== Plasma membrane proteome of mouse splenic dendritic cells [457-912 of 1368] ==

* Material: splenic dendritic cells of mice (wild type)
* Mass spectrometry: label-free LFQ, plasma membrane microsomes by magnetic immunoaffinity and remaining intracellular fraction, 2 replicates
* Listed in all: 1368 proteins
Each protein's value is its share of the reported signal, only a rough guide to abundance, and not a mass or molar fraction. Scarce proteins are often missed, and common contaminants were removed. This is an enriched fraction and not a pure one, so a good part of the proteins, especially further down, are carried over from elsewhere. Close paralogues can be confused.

rank,symbol,protein_name,abundance (ppm),found_in
457,Ssr4,Translocon-associated protein subunit delta,150,2/2
458,Cyba,Cytochrome b-245 light chain,150,2/2
459,Reep5,Receptor expression-enhancing protein 5,150,2/2
460,Rps5,Small ribosomal subunit protein uS7,150,2/2
461,Fcer1g,High affinity immunoglobulin epsilon receptor subunit gamma,150,2/2
462,Tmed5,Transmembrane emp24 domain-containing protein 5,150,2/2
463,Dbn1,Drebrin,150,2/2
464,Rftn1,Raftlin,150,2/2
465,Dad1,Dolichyl-diphosphooligosaccharide--protein glycosyltransferase subunit DAD1,150,2/2
466,Prkcd,Protein kinase C delta type,150,2/2
467,Hmox2,Heme oxygenase 2,150,2/2
468,Rab35,Ras-related protein Rab-35,150,2/2
469,Rps24,Small ribosomal subunit protein eS24,150,2/2
470,Snrpe,Small nuclear ribonucleoprotein E,150,2/2
471,Csnk1g3,Casein kinase I isoform gamma-3,150,2/2
472,Rap2b,Ras-related protein Rap-2b,150,2/2
473,Ptpn6,Tyrosine-protein phosphatase non-receptor type 6,150,2/2
474,Prpf6,Pre-mRNA-processing factor 6,150,2/2
475,Atp5mf,"ATP synthase F(0) complex subunit f, mitochondrial",150,1/2
476,Sypl1,Synaptophysin-like protein 1,150,2/2
477,Supt16h,FACT complex subunit SPT16,150,2/2
478,Ighm,Immunoglobulin heavy constant mu,140,2/2
479,Tmed2,Transmembrane emp24 domain-containing protein 2,140,2/2
480,Rer1,Protein RER1,140,2/2
481,Rpl26,Large ribosomal subunit protein uL24,140,2/2
482,Hspd1,"60 kDa heat shock protein, mitochondrial",140,2/2
483,Ehd4,EH domain-containing protein 4,140,2/2
484,Ssr1,Translocon-associated protein subunit alpha,140,2/2
485,Arhgef1,Rho guanine nucleotide exchange factor 1,140,2/2
486,Prpsap2,Phosphoribosyl pyrophosphate synthase-associated protein 2,140,2/2
487,Itga6,Integrin alpha-6,140,2/2
488,Snrpb/Snrpn,Small nuclear ribonucleoprotein-associated protein B,140,2/2
489,Sgpl1,Sphingosine-1-phosphate lyase 1,140,2/2
490,Nrp1,Neuropilin-1,140,2/2
491,Cct6a,T-complex protein 1 subunit zeta,140,2/2
492,Mtdh,Protein LYRIC,140,2/2
493,Hyou1,Hypoxia up-regulated protein 1,140,2/2
494,Ptpn1,Tyrosine-protein phosphatase non-receptor type 1,140,2/2
495,Nectin1,Nectin-1,140,2/2
496,Atp5me,"ATP synthase F(0) complex subunit e, mitochondrial",140,2/2
497,Ptpro,Receptor-type tyrosine-protein phosphatase O,130,2/2
498,Chmp6,Charged multivesicular body protein 6,130,2/2
499,Jak2,Tyrosine-protein kinase JAK2,130,2/2
500,Lbr,Delta(14)-sterol reductase LBR,130,2/2
501,Alyref/Alyref2,THO complex subunit 4,130,2/2
502,Hnrnpl,Heterogeneous nuclear ribonucleoprotein L,130,2/2
503,Afdn,Afadin,130,2/2
504,Hnrnpa0,Heterogeneous nuclear ribonucleoprotein A0,130,2/2
505,Lgals9,Galectin-9,130,2/2
506,Ifi30,Gamma-interferon-inducible lysosomal thiol reductase,130,2/2
507,Ddx3y/D1Pas1,ATP-dependent RNA helicase DDX3Y,130,2/2
508,Ran/Rasl2-9,GTP-binding nuclear protein Ran,130,2/2
509,Ywhag,14-3-3 protein gamma,130,2/2
510,Iars1,"Isoleucine--tRNA ligase, cytoplasmic",130,2/2
511,Hsd17b10,3-hydroxyacyl-CoA dehydrogenase type-2,130,2/2
512,Macf1,"Microtubule-actin cross-linking factor 1, isoforms 1/2/3/4",130,1/2
513,Cmtm6,CKLF-like MARVEL transmembrane domain-containing protein 6,130,2/2
514,Pcbp2/Pcbp3,Poly(rC)-binding protein 2,130,2/2
515,Ogdh,2-oxoglutarate dehydrogenase complex component E1,130,2/2
516,Slc16a1,Monocarboxylate transporter 1,130,2/2
517,Rnf213,E3 ubiquitin-protein ligase RNF213,130,2/2
518,Atl3,Atlastin-3,120,2/2
519,Tor1aip1,Torsin-1A-interacting protein 1,120,2/2
520,Tuba4a,Tubulin alpha-4A chain,120,2/2
521,Cd68,Macrosialin,120,2/2
522,Cisd2,CDGSH iron-sulfur domain-containing protein 2,120,2/2
523,Dnajb11,DnaJ homolog subfamily B member 11,120,2/2
524,Ifngr1,Interferon gamma receptor 1,120,2/2
525,Vapa,Vesicle-associated membrane protein-associated protein A,120,2/2
526,Tuba1c,Tubulin alpha-1C chain,120,2/2
527,Rbm39,RNA-binding protein 39,120,2/2
528,Atp5pb,"ATP synthase peripheral stalk subunit b, mitochondrial",120,2/2
529,Vars1,Valine--tRNA ligase,120,2/2
530,Eif3a,Eukaryotic translation initiation factor 3 subunit A,120,2/2
531,Ldha,L-lactate dehydrogenase A chain,120,2/2
532,Slc25a20,Mitochondrial carnitine/acylcarnitine carrier protein,120,2/2
533,Rpl21,Large ribosomal subunit protein eL21,120,2/2
534,Fnbp1,Formin-binding protein 1,120,2/2
535,Csk,Tyrosine-protein kinase CSK,120,2/2
536,Icam2,Intercellular adhesion molecule 2,120,2/2
537,Ccr2,C-C chemokine receptor type 2,120,2/2
538,Mgat2,"Alpha-1,6-mannosyl-glycoprotein 2-beta-N-acetylglucosaminyltransferase",120,2/2
539,Itpr1,"Inositol 1,4,5-trisphosphate-gated calcium channel ITPR1",120,2/2
540,Bst2,Bone marrow stromal antigen 2,120,2/2
541,Cd300a,CMRF35-like molecule 8,120,2/2
542,Q3U7U4,Transmembrane protein C1orf162 homolog,120,2/2
543,Naga,Alpha-N-acetylgalactosaminidase,120,2/2
544,Cmtm7,CKLF-like MARVEL transmembrane domain-containing protein 7,120,2/2
545,Plbd1,Phospholipase B-like 1,110,2/2
546,Rps19,Small ribosomal subunit protein eS19,110,2/2
547,Itgad,Integrin alpha-D,110,2/2
548,Stoml2,"Stomatin-like protein 2, mitochondrial",110,2/2
549,Sec61b,Protein transport protein Sec61 subunit beta,110,2/2
550,Dlat,"Dihydrolipoyllysine-residue acetyltransferase component of pyruvate dehydrogenase complex, mitochondrial",110,2/2
551,Rtn1,Reticulon-1,110,2/2
552,Tlr2,Toll-like receptor 2,110,2/2
553,Hmox1,Heme oxygenase 1,110,2/2
554,Npm1,Nucleophosmin,110,2/2
555,Tmx3,Protein disulfide-isomerase TMX3,110,2/2
556,Scamp3,Secretory carrier-associated membrane protein 3,110,2/2
557,Golga7,Golgin subfamily A member 7,110,2/2
558,Cct5,T-complex protein 1 subunit epsilon,110,2/2
559,Otulinl,Inactive ubiquitin thioesterase OTULINL,110,2/2
560,Spcs3,Signal peptidase complex subunit 3,110,2/2
561,Mndal,Myeloid cell nuclear differentiation antigen-like protein,110,2/2
562,Ppp1r9b,Neurabin-2,110,2/2
563,Cd81,CD81 antigen,110,2/2
564,Tpm3,Tropomyosin alpha-3 chain,110,2/2
565,Ptprj,Receptor-type tyrosine-protein phosphatase eta,110,2/2
566,Eif3c,Eukaryotic translation initiation factor 3 subunit C,110,2/2
567,Fgd2,"FYVE, RhoGEF and PH domain-containing protein 2",110,2/2
568,Rpl28,Large ribosomal subunit protein eL28,110,2/2
569,Eif5b,Eukaryotic translation initiation factor 5B,110,2/2
570,Tomm40,Mitochondrial import receptor subunit TOM40 homolog,110,2/2
571,Bcap31,B-cell receptor-associated protein 31,100,2/2
572,Ndufs3,"NADH dehydrogenase [ubiquinone] iron-sulfur protein 3, mitochondrial",100,2/2
573,Tubb2a/Tubb2b,Tubulin beta-2A chain,100,2/2
574,Ndufb10,NADH dehydrogenase [ubiquinone] 1 beta subcomplex subunit 10,100,2/2
575,Gvin1,Interferon-induced very large GTPase 1,100,2/2
576,Cyc1,"Cytochrome c1, heme protein, mitochondrial",100,2/2
577,P2rx7,P2X purinoceptor 7,100,2/2
578,Tfrc,Transferrin receptor protein 1,100,2/2
579,Ncstn,Nicastrin,100,2/2
580,Hsp90aa1,Heat shock protein HSP 90-alpha,100,2/2
581,Acox3,Peroxisomal acyl-coenzyme A oxidase 3,100,2/2
582,Shmt2,"Serine hydroxymethyltransferase, mitochondrial",100,2/2
583,Galnt2,Polypeptide N-acetylgalactosaminyltransferase 2,100,2/2
584,Ndufa10,"NADH dehydrogenase [ubiquinone] 1 alpha subcomplex subunit 10, mitochondrial",100,2/2
585,Abi1,Abl interactor 1,100,2/2
586,Eif2s1,Eukaryotic translation initiation factor 2 subunit 1,100,2/2
587,Ptpra,Receptor-type tyrosine-protein phosphatase alpha,100,2/2
588,Rtn3,Reticulon-3,100,2/2
589,Srsf3,Serine/arginine-rich splicing factor 3,100,2/2
590,Slc4a7,Sodium bicarbonate cotransporter 3,100,2/2
591,Copb1,Coatomer subunit beta,100,2/2
592,Xcr1,Chemokine XC receptor 1,100,2/2
593,Napa,Alpha-soluble NSF attachment protein,100,2/2
594,Plxnc1,Plexin-C1,100,2/2
595,Dlg1,Disks large homolog 1,99,2/2
596,Stk10,Serine/threonine-protein kinase 10,99,2/2
597,Marcksl1,MARCKS-related protein,99,2/2
598,Dhrs1,Dehydrogenase/reductase SDR family member 1,99,2/2
599,Trim28,Transcription intermediary factor 1-beta,98,2/2
600,Bst1,ADP-ribosyl cyclase/cyclic ADP-ribose hydrolase 2,98,2/2
601,Acsl5,Long-chain-fatty-acid--CoA ligase 5,97,2/2
602,Myo9b,Unconventional myosin-IXb,97,2/2
603,Acat1,"Acetyl-CoA acetyltransferase, mitochondrial",97,2/2
604,Nap1l1,Nucleosome assembly protein 1-like 1,96,2/2
605,Ckap4,Cytoskeleton-associated protein 4,96,2/2
606,Sema4d,Semaphorin-4D,96,2/2
607,Ndufa9,"NADH dehydrogenase [ubiquinone] 1 alpha subcomplex subunit 9, mitochondrial",96,2/2
608,Flot1,Flotillin-1,96,2/2
609,Bri3bp,BRI3-binding protein,96,2/2
610,Arhgdia,Rho GDP-dissociation inhibitor 1,95,2/2
611,Rars1,"Arginine--tRNA ligase, cytoplasmic",95,2/2
612,Fbl,rRNA 2'-O-methyltransferase fibrillarin,95,2/2
613,Rps14,Small ribosomal subunit protein uS11,95,2/2
614,Anxa2,Annexin A2,95,2/2
615,Psen1,Presenilin-1,95,2/2
616,Tlr9,Toll-like receptor 9,94,2/2
617,Rbmxl1,"RNA binding motif protein, X-linked-like-1",94,2/2
618,Evl,Ena/VASP-like protein,94,2/2
619,Tpd52l2,Tumor protein D54,94,2/2
620,Mogs,Mannosyl-oligosaccharide glucosidase,94,2/2
621,Mia3,Transport and Golgi organization protein 1 homolog,94,2/2
622,Lsr,Lipolysis-stimulated lipoprotein receptor,94,2/2
623,Ptpre,Receptor-type tyrosine-protein phosphatase epsilon,94,2/2
624,Antxr2,Anthrax toxin receptor 2,93,2/2
625,Ano6,Anoctamin-6,93,2/2
626,Mgat1,"Alpha-1,3-mannosyl-glycoprotein 2-beta-N-acetylglucosaminyltransferase",93,2/2
627,Pdhb,"Pyruvate dehydrogenase E1 component subunit beta, mitochondrial",93,2/2
628,Raly,RNA-binding protein Raly,93,2/2
629,Rbbp4,Histone-binding protein RBBP4,92,2/2
630,Arl8b,ADP-ribosylation factor-like protein 8B,92,2/2
631,Cybc1,Cytochrome b-245 chaperone 1,92,2/2
632,Ap1g1,AP-1 complex subunit gamma-1,92,2/2
633,Oas1a,2'-5'-oligoadenylate synthase 1A,92,2/2
634,Bak1,Bcl-2 homologous antagonist/killer,91,2/2
635,Kmo,Kynurenine 3-monooxygenase,91,2/2
636,Sun2,SUN domain-containing protein 2,91,2/2
637,Gna15,Guanine nucleotide-binding protein subunit alpha-15,90,2/2
638,Rplp2,Large ribosomal subunit protein P2,90,2/2
639,Abcb1a,ATP-dependent translocase ABCB1,90,2/2
640,Gng5,Guanine nucleotide-binding protein G(I)/G(S)/G(O) subunit gamma-5,90,2/2
641,Atp11c,Phospholipid-transporting ATPase 11C,90,2/2
642,Psmc2,26S proteasome regulatory subunit 7,90,2/2
643,Gng10,Guanine nucleotide-binding protein G(I)/G(S)/G(O) subunit gamma-10,89,2/2
644,Itga1,Integrin alpha-1,89,2/2
645,Nop56,Nucleolar protein 56,89,2/2
646,Idh3a,"Isocitrate dehydrogenase [NAD] subunit alpha, mitochondrial",89,2/2
647,Ap1m1,AP-1 complex subunit mu-1,89,2/2
648,Crebrf,CREB3 regulatory factor,89,1/2
649,Fbxw11/Btrc,F-box/WD repeat-containing protein 11,89,2/2
650,Hip1,Huntingtin-interacting protein 1,88,2/2
651,Mtarc2,Mitochondrial amidoxime reducing component 2,88,2/2
652,Letm1,Mitochondrial proton/calcium exchanger protein,87,2/2
653,Ndufa13,NADH dehydrogenase [ubiquinone] 1 alpha subcomplex subunit 13,87,2/2
654,Clec9a,C-type lectin domain family 9 member A,87,2/2
655,Rcn2,Reticulocalbin-2,87,2/2
656,Top2b,DNA topoisomerase 2-beta,86,2/2
657,Naaa,N-acylethanolamine-hydrolyzing acid amidase,86,2/2
658,Tpd52,Tumor protein D52,86,2/2
659,Tardbp,TAR DNA-binding protein 43,86,2/2
660,Cpt1a,"Carnitine O-palmitoyltransferase 1, liver isoform",86,2/2
661,Atp2b4,Plasma membrane calcium-transporting ATPase 4,85,2/2
662,Mbp,Myelin basic protein,85,2/2
663,Nop58,Nucleolar protein 58,85,2/2
664,Lman1,Protein ERGIC-53,85,2/2
665,Arpc5,Actin-related protein 2/3 complex subunit 5,85,2/2
666,Frg1,Protein FRG1,85,2/2
667,Igkc,Immunoglobulin kappa constant,85,1/2
668,Ier3ip1,Immediate early response 3-interacting protein 1,85,2/2
669,Ap2s1,AP-2 complex subunit sigma,84,2/2
670,Acaa2,"3-ketoacyl-CoA thiolase, mitochondrial",84,2/2
671,H1-0,Histone H1.0,84,2/2
672,Ccny,Cyclin-Y,84,2/2
673,Ankrd13a,Ankyrin repeat domain-containing protein 13A,84,2/2
674,Vapb,Vesicle-associated membrane protein-associated protein B,84,2/2
675,Dars1,"Aspartate--tRNA ligase, cytoplasmic",84,2/2
676,Emb,Embigin,84,2/2
677,Vasp,Vasodilator-stimulated phosphoprotein,83,2/2
678,Rpl36a,Large ribosomal subunit protein eL42,83,2/2
679,Srsf1,Serine/arginine-rich splicing factor 1,83,2/2
680,Lrpprc,"Leucine-rich PPR motif-containing protein, mitochondrial",83,2/2
681,Atp2a3,Sarcoplasmic/endoplasmic reticulum calcium ATPase 3,83,2/2
682,Top1,DNA topoisomerase 1,83,2/2
683,Slc25a13,"Electrogenic aspartate/glutamate antiporter SLC25A13, mitochondrial",83,2/2
684,Tmem43,Transmembrane protein 43,82,2/2
685,Stx5,Syntaxin-5,82,2/2
686,B2m,Beta-2-microglobulin,82,1/2
687,Hp1bp3,Heterochromatin protein 1-binding protein 3,82,2/2
688,Rpl35,Large ribosomal subunit protein uL29,81,1/2
689,P4hb,Protein disulfide-isomerase,81,2/2
690,Stx11,Syntaxin-11,81,2/2
691,Ndufb5,"NADH dehydrogenase [ubiquinone] 1 beta subcomplex subunit 5, mitochondrial",81,2/2
692,Calu,Calumenin,81,1/2
693,Snd1,Staphylococcal nuclease domain-containing protein 1,80,2/2
694,Scfd1,Sec1 family domain-containing protein 1,80,2/2
695,Arhgap45,Rho GTPase-activating protein 45,80,2/2
696,Cyfip1,Cytoplasmic FMR1-interacting protein 1,80,2/2
697,Thy1,Thy-1 membrane glycoprotein,80,2/2
698,Tomm22,Mitochondrial import receptor subunit TOM22 homolog,80,2/2
699,Anxa7,Annexin A7,80,2/2
700,Spcs2,Signal peptidase complex subunit 2,80,2/2
701,Gprc5c,G-protein coupled receptor family C group 5 member C,79,2/2
702,Ganab,Neutral alpha-glucosidase AB,79,2/2
703,Pi4k2a,Phosphatidylinositol 4-kinase type 2-alpha,79,2/2
704,Copg2,Coatomer subunit gamma-2,79,2/2
705,Rab4b,Ras-related protein Rab-4B,78,2/2
706,Hycc1,Hyccin,78,2/2
707,Pecam1,Platelet endothelial cell adhesion molecule,78,2/2
708,Uqcrfs1,"Cytochrome b-c1 complex subunit Rieske, mitochondrial",78,2/2
709,Gls,"Glutaminase kidney isoform, mitochondrial",78,2/2
710,Rnps1,RNA-binding protein with serine-rich domain 1,77,2/2
711,Psmd13,26S proteasome non-ATPase regulatory subunit 13,77,2/2
712,Fyb1,FYN-binding protein 1,77,2/2
713,Ywhab,14-3-3 protein beta/alpha,77,2/2
714,Ndufs2,"NADH dehydrogenase [ubiquinone] iron-sulfur protein 2, mitochondrial",77,2/2
715,Cand1,Cullin-associated NEDD8-dissociated protein 1,77,2/2
716,H2-T23,"H-2 class I histocompatibility antigen, D-37 alpha chain",77,2/2
717,Apmap,Adipocyte plasma membrane-associated protein,77,2/2
718,Tmem30a,Cell cycle control protein 50A,76,2/2
719,Arpc5l,Actin-related protein 2/3 complex subunit 5-like protein,76,2/2
720,Grk6/Grk5,G protein-coupled receptor kinase 6,76,2/2
721,Arhgef6,Rho guanine nucleotide exchange factor 6,76,2/2
722,Hsd17b4,Peroxisomal multifunctional enzyme type 2,76,2/2
723,Ipo5,Importin-5,76,2/2
724,Sf3a2,Splicing factor 3A subunit 2,76,2/2
725,Dpy19l1,Protein C-mannosyl-transferase DPY19L1,75,2/2
726,Ece1,Endothelin-converting enzyme 1,75,2/2
727,Cisd1,CDGSH iron-sulfur domain-containing protein 1,75,2/2
728,Sbf1,Myotubularin-related protein 5,75,2/2
729,Ddx21,Nucleolar RNA helicase 2,75,2/2
730,Ppp1r12a,Protein phosphatase 1 regulatory subunit 12A,74,2/2
731,Pfkp,"ATP-dependent 6-phosphofructokinase, platelet type",74,2/2
732,Hnrnpab,Heterogeneous nuclear ribonucleoprotein A/B,74,2/2
733,Samhd1,Deoxynucleoside triphosphate triphosphohydrolase SAMHD1,73,2/2
734,Stx3,Syntaxin-3,73,2/2
735,Fcgrt,IgG receptor FcRn large subunit p51,73,2/2
736,H2-Q7/H2-Q9,"H-2 class I histocompatibility antigen, Q7 alpha chain",73,1/2
737,Slc25a10,Mitochondrial dicarboxylate carrier,73,2/2
738,Stx12,Syntaxin-12,73,2/2
739,Pa2g4,Proliferation-associated protein 2G4,72,1/2
740,Kras,GTPase KRas,72,2/2
741,Nucb2,Nucleobindin-2,72,2/2
742,Rbm25,RNA-binding protein 25,72,2/2
743,Hk2,Hexokinase-2,72,2/2
744,Slc25a24,Mitochondrial adenyl nucleotide antiporter SLC25A24,72,2/2
745,Eif3l,Eukaryotic translation initiation factor 3 subunit L,71,2/2
746,Slc29a1,Equilibrative nucleoside transporter 1,71,2/2
747,Matr3,Matrin-3,71,2/2
748,Erlin1,Erlin-1,70,2/2
749,Lims1,LIM and senescent cell antigen-like-containing domain protein 1,70,2/2
750,Eprs1,Bifunctional glutamate/proline--tRNA ligase,70,2/2
751,Hnrnph1,Heterogeneous nuclear ribonucleoprotein H,70,2/2
752,Pitpna,Phosphatidylinositol transfer protein alpha isoform,70,2/2
753,Ddx39b,Spliceosome RNA helicase Ddx39b,70,2/2
754,Pdia5,Protein disulfide-isomerase A5,70,2/2
755,Psmc6,26S proteasome regulatory subunit 10B,70,2/2
756,Arhgap30,Rho GTPase-activating protein 30,69,2/2
757,Ugt1a7,UDP-glucuronosyltransferase 1A7,69,2/2
758,Timm50,Mitochondrial import inner membrane translocase subunit TIM50,69,2/2
759,Dnaja2,DnaJ homolog subfamily A member 2,69,2/2
760,Sec11a,Signal peptidase complex catalytic subunit SEC11A,69,2/2
761,Uso1,General vesicular transport factor p115,69,2/2
762,Dnajc9,DnaJ homolog subfamily C member 9,69,2/2
763,Rab5a,Ras-related protein Rab-5A,69,2/2
764,Ubl3,Ubiquitin-like protein 3,69,2/2
765,Tmod3,Tropomodulin-3,69,2/2
766,Copb2,Coatomer subunit beta',68,1/2
767,Gosr2,Golgi SNAP receptor complex member 2,68,2/2
768,Mthfd1l,"Monofunctional C1-tetrahydrofolate synthase, mitochondrial",68,2/2
769,Epx,Eosinophil peroxidase,68,2/2
770,Eif3e,Eukaryotic translation initiation factor 3 subunit E,68,2/2
771,Por,NADPH--cytochrome P450 reductase,68,2/2
772,Edc4,Enhancer of mRNA-decapping protein 4,68,2/2
773,Tmed4,Transmembrane emp24 domain-containing protein 4,68,1/2
774,Milr1,Allergin-1,67,2/2
775,Psmd3,26S proteasome non-ATPase regulatory subunit 3,67,1/2
776,Lars1,"Leucine--tRNA ligase, cytoplasmic",67,2/2
777,Calhm2,Calcium homeostasis modulator protein 2,67,2/2
778,Smpdl3b,Acid sphingomyelinase-like phosphodiesterase 3b,66,2/2
779,Preb,Guanine nucleotide-exchange factor SEC12,66,2/2
780,Ehbp1l1,EH domain-binding protein 1-like protein 1,66,2/2
781,Slc12a7,Solute carrier family 12 member 7,65,2/2
782,Ahcyl2/Ahcyl1,Putative adenosylhomocysteinase 3,65,2/2
783,Rplp1,Large ribosomal subunit protein P1,65,2/2
784,Smarca5,SWI/SNF-related matrix-associated actin-dependent regulator of chromatin subfamily A member 5,65,2/2
785,Arhgap22,Rho GTPase-activating protein 22,65,2/2
786,Rps10,Small ribosomal subunit protein eS10,64,2/2
787,Ywhah,14-3-3 protein eta,64,2/2
788,Cux1,Protein CASP,64,2/2
789,Scarb1,Scavenger receptor class B member 1,64,2/2
790,Bsg,Basigin,64,2/2
791,Psmd2,26S proteasome non-ATPase regulatory subunit 2,64,2/2
792,Uggt1,UDP-glucose:glycoprotein glucosyltransferase 1,64,2/2
793,Chchd3,MICOS complex subunit Mic19,64,2/2
794,Psme2,Proteasome activator complex subunit 2,64,2/2
795,Crnkl1,Crooked neck-like protein 1,63,2/2
796,Slc7a1,High affinity cationic amino acid transporter 1,63,2/2
797,Twf1,Twinfilin-1,63,2/2
798,Stat3,Signal transducer and activator of transcription 3,63,2/2
799,Tubgcp3,Gamma-tubulin complex component 3,63,1/2
800,Ociad1,OCIA domain-containing protein 1,63,2/2
801,Mical1,[F-actin]-monooxygenase MICAL1,63,2/2
802,Acot9/Acot10,"Acyl-coenzyme A thioesterase 9, mitochondrial",63,2/2
803,Psmd12,26S proteasome non-ATPase regulatory subunit 12,63,1/2
804,Pag1,Phosphoprotein associated with glycosphingolipid-enriched microdomains 1,63,2/2
805,Lima1,LIM domain and actin-binding protein 1,62,2/2
806,Cox5b,"Cytochrome c oxidase subunit 5B, mitochondrial",62,2/2
807,Irag2,"Inositol 1,4,5-triphosphate receptor associated 2",62,2/2
808,Adam10,Disintegrin and metalloproteinase domain-containing protein 10,61,1/2
809,Asah1,Acid ceramidase,61,2/2
810,Sh3glb1,Endophilin-B1,61,2/2
811,Ckb,Creatine kinase B-type,61,2/2
812,Lamtor1,Ragulator complex protein LAMTOR1,61,1/2
813,Bax,Apoptosis regulator BAX,61,2/2
814,Ifi205a,Interferon-activable protein 205-A,61,2/2
815,Tmx1,Thioredoxin-related transmembrane protein 1,61,2/2
816,Atp13a1,Endoplasmic reticulum transmembrane helix translocase,60,2/2
817,Ndufb11,"NADH dehydrogenase [ubiquinone] 1 beta subcomplex subunit 11, mitochondrial",60,2/2
818,Mybbp1a,Myb-binding protein 1A,60,2/2
819,Tra2b,Transformer-2 protein homolog beta,60,2/2
820,Srprb,Signal recognition particle receptor subunit beta,60,2/2
821,Actr1a,Alpha-centractin,60,2/2
822,Ilk,Scaffold protein ILK,60,2/2
823,Snx5,Sorting nexin-5,59,2/2
824,Hnrnpd,Heterogeneous nuclear ribonucleoprotein D0,59,2/2
825,Yipf3,Protein YIPF3,59,2/2
826,Thoc2,THO complex subunit 2,59,2/2
827,Vamp5,Vesicle-associated membrane protein 5,59,2/2
828,Aldh18a1,Delta-1-pyrroline-5-carboxylate synthase,59,2/2
829,Aldh9a1,4-trimethylaminobutyraldehyde dehydrogenase,59,2/2
830,Sdha,"Succinate dehydrogenase [ubiquinone] flavoprotein subunit, mitochondrial",59,2/2
831,Psmc4,26S proteasome regulatory subunit 6B,58,2/2
832,P2ry6,P2Y purinoceptor 6,58,2/2
833,Hdac1,Histone deacetylase 1,58,2/2
834,Septin7,Septin-7,58,2/2
835,Hspa9,"Stress-70 protein, mitochondrial",58,2/2
836,Atad3a,ATPase family AAA domain-containing protein 3A,57,2/2
837,Colgalt1,Procollagen galactosyltransferase 1,57,2/2
838,Vcam1,Vascular cell adhesion protein 1,57,2/2
839,Nup93,Nuclear pore complex protein Nup93,57,2/2
840,Ccdc69,Coiled-coil domain-containing protein 69,57,2/2
841,Slc40a1,Ferroportin,57,2/2
842,Luc7l3,Luc7-like protein 3,56,2/2
843,Parvg,Gamma-parvin,56,2/2
844,Pacc1,Proton-activated chloride channel,56,2/2
845,Atp8a1,Phospholipid-transporting ATPase IA,56,2/2
846,G3bp1,Ras GTPase-activating protein-binding protein 1,56,2/2
847,Aldh3a2,Aldehyde dehydrogenase family 3 member A2,56,2/2
848,Arcn1,Coatomer subunit delta,56,2/2
849,Ctdsp1,Carboxy-terminal domain RNA polymerase II polypeptide A small phosphatase 1,55,1/2
850,Arhgap17,Rho GTPase-activating protein 17,55,2/2
851,Ndufv1,"NADH dehydrogenase [ubiquinone] flavoprotein 1, mitochondrial",55,2/2
852,Pgrmc2,Membrane-associated progesterone receptor component 2,55,2/2
853,Erp29,Endoplasmic reticulum resident protein 29,55,1/2
854,Mpc2,Mitochondrial pyruvate carrier 2,55,2/2
855,Mboat7,Membrane-bound acylglycerophosphatidylinositol O-acyltransferase MBOAT7,55,2/2
856,Cdipt,CDP-diacylglycerol--inositol 3-phosphatidyltransferase,55,2/2
857,Sf3b4,Splicing factor 3B subunit 4,55,1/2
858,Erh,Enhancer of rudimentary homolog,54,2/2
859,Slc12a9,Solute carrier family 12 member 9,54,2/2
860,Mtrex,Exosome RNA helicase MTR4,54,2/2
861,Myo1b,Unconventional myosin-Ib,54,2/2
862,Ermp1,Endoplasmic reticulum metallopeptidase 1,54,2/2
863,Fasn,Fatty acid synthase,54,2/2
864,Pdcd6ip,Programmed cell death 6-interacting protein,54,2/2
865,Slamf7,SLAM family member 7,54,1/2
866,Acad9,"Complex I assembly factor ACAD9, mitochondrial",54,1/2
867,Ggt5,Glutathione hydrolase 5 proenzyme,53,2/2
868,Q8C708,Transmembrane protein C16orf54 homolog,53,2/2
869,Bub3,Mitotic checkpoint protein BUB3,53,2/2
870,Rufy1,RUN and FYVE domain-containing protein 1,53,2/2
871,FAM120A,Constitutive coactivator of PPAR-gamma-like protein 1,52,2/2
872,Far1,Fatty acyl-CoA reductase 1,52,2/2
873,Ruvbl1,RuvB-like 1,52,2/2
874,Rell1,RELT-like protein 1,52,2/2
875,Vti1b,Vesicle transport through interaction with t-SNAREs homolog 1B,52,2/2
876,Dnm2,Dynamin-2,52,2/2
877,Ube2n,Ubiquitin-conjugating enzyme E2 N,52,2/2
878,Cnpy3,Protein canopy homolog 3,51,1/2
879,Syk,Tyrosine-protein kinase SYK,51,2/2
880,Acin1,Apoptotic chromatin condensation inducer in the nucleus,51,2/2
881,Stt3b,Dolichyl-diphosphooligosaccharide--protein glycosyltransferase subunit STT3B,50,2/2
882,Psmc5,26S proteasome regulatory subunit 8,50,2/2
883,Septin9,Septin-9,50,1/2
884,Bclaf1,Bcl-2-associated transcription factor 1,50,2/2
885,Golim4,Golgi integral membrane protein 4,50,2/2
886,Clic1,Chloride intracellular channel protein 1,50,2/2
887,Gpr132,Probable G-protein coupled receptor 132,50,2/2
888,Csf2ra,Granulocyte-macrophage colony-stimulating factor receptor subunit alpha,50,2/2
889,Erp44,Endoplasmic reticulum resident protein 44,50,1/2
890,Tmem115,Transmembrane protein 115,49,2/2
891,Acly,ATP-citrate synthase,49,2/2
892,Bcat2,"Branched-chain-amino-acid aminotransferase, mitochondrial",49,1/2
893,Anxa11,Annexin A11,48,2/2
894,Smu1,WD40 repeat-containing protein SMU1,48,2/2
895,Psmc3,26S proteasome regulatory subunit 6A,48,2/2
896,Acadm,"Medium-chain specific acyl-CoA dehydrogenase, mitochondrial",48,2/2
897,Plcg2,"1-phosphatidylinositol 4,5-bisphosphate phosphodiesterase gamma-2",47,2/2
898,Snrpb2,U2 small nuclear ribonucleoprotein B'',47,1/2
899,Atp5pf,"ATP synthase peripheral stalk subunit F6, mitochondrial",47,2/2
900,Itgb3,Integrin beta-3,47,2/2
901,Dnajc3,DnaJ homolog subfamily C member 3,47,1/2
902,Eno1,Alpha-enolase,47,2/2
903,Txndc5,Thioredoxin domain-containing protein 5,47,2/2
904,Mark2,Serine/threonine-protein kinase MARK2,47,2/2
905,Gatm,"Glycine amidinotransferase, mitochondrial",47,2/2
906,Prdx4,Peroxiredoxin-4,46,1/2
907,Mospd2,Motile sperm domain-containing protein 2,46,2/2
908,Acsf2,"Medium-chain acyl-CoA ligase ACSF2, mitochondrial",46,2/2
909,Phf5a,PHD finger-like domain-containing protein 5A,46,2/2
910,Prss30,Serine protease 30,46,2/2
911,Cd244,Natural killer cell receptor 2B4,46,2/2
912,Ctsg,Cathepsin G,46,1/2